# S-(2-Succinyl)cysteine

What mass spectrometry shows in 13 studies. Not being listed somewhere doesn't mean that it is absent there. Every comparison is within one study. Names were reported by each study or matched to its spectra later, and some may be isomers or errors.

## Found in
- HK-2 cells (Homo sapiens) — 1 study
- 786-O cells (Homo sapiens) — 1 study
- 786-M1A cells (Homo sapiens) — 1 study
- 786-M2A cells (Homo sapiens) — 1 study
- UOK262 cells (Homo sapiens) — 1 study
- left ventricle (Homo sapiens) — 1 study
- prostate tumor xenograft (Homo sapiens with Mus musculus) — 1 study
- skin-derived cells (Homo sapiens) — 1 study
- lymphoblastoid cells (Homo sapiens) — 1 study
- clear cell renal cell carcinoma (Homo sapiens) — 1 study
- kidney (Homo sapiens) — 1 study
- intestinal epithelial cells (Mus musculus) — 1 study
- Fh1-/- cells (Mus musculus) — 1 study
- kidney epithelial cells (Mus musculus) — 1 study
- heart (Mus musculus) — 1 study
- kidney (Mus musculus) — 1 study
- liver (Mus musculus) — 1 study
- lung (Mus musculus) — 1 study
- mesenchymal stem cells (Mus musculus) — 1 study
- fetal brain (Mus musculus) — 1 study
- fetal heart (Mus musculus) — 1 study
- fetal liver (Mus musculus) — 1 study
- placenta (Mus musculus) — 1 study
- small cell lung cancer cells (Mus musculus) — 1 study
- cultured cells (Saccharomyces cerevisiae) — 1 study

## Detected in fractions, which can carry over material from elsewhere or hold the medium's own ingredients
- heart interstitial fluid, interstitial fluid (Mus musculus) — 1 study
- kidney interstitial fluid, interstitial fluid (Mus musculus) — 1 study
- liver interstitial fluid, interstitial fluid (Mus musculus) — 1 study
- lung interstitial fluid, interstitial fluid (Mus musculus) — 1 study
- mesenchymal stem cells, mitochondria (Mus musculus) — 1 study

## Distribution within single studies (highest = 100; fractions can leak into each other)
- Mus musculus: lung 100, heart 58, liver 52, kidney 37
- Mus musculus: kidney interstitial fluid interstitial fluid 100, heart interstitial fluid interstitial fluid 39, liver interstitial fluid interstitial fluid 28, lung interstitial fluid interstitial fluid 27

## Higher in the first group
- Fh1 knockout vs Fh1fl/fl, both with non-targeting siRNA [mouse Fh1-/- kidney-derived cell clones CL1 and CL19 vs mouse Fh1fl/fl kidney-derived cells]: 210x (n=5)
- Dars2 knockout vs control, both Dars2 fl/fl mice given tamoxifen [intestinal epithelial cells from the proximal small intestine of adult Dars2 fl/fl mice]: 1.9x (n=8)
- Fh1 knockout vs Fh1 floxed, both with Cas9 only [Fh1 floxed mouse kidney epithelial cells expressing Cas9]: 510x (n=3)
- Fh1 knockout vs Fh1 floxed, both with Cas9 only [Fh1 floxed mouse kidney epithelial cells expressing Cas9]: 570x (n=3)

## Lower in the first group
- 786-M1A ccRCC cells vs HK2 renal epithelial cells [human 786-M1A clear cell renal carcinoma metastatic cells cultured in Plasmax with 2.5% FBS vs human HK2 renal proximal tubule epithelial cells cultured in Plasmax with 2.5% FBS]: 4.3x (n=12)
- 786-M2A ccRCC cells vs HK2 renal epithelial cells [human 786-M2A clear cell renal carcinoma metastatic cells cultured in Plasmax with 2.5% FBS vs human HK2 renal proximal tubule epithelial cells cultured in Plasmax with 2.5% FBS]: 6.4x (n=12)
- 786-O ccRCC cells vs HK2 renal epithelial cells [human 786-O clear cell renal carcinoma cells cultured in Plasmax with 2.5% FBS vs human HK2 renal proximal tubule epithelial cells cultured in Plasmax with 2.5% FBS]: 5.6x (n=12)

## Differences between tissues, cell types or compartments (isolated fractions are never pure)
- kidney vs heart [Mus musculus]: 2.2x lower (n=8)
- kidney vs heart interstitial fluid [Mus musculus interstitial fluid]: 1.8x higher (n=8)
- liver vs heart interstitial fluid [Mus musculus interstitial fluid]: 2x lower (n=8)
- lung vs heart [Mus musculus]: 1.6x higher (n=7)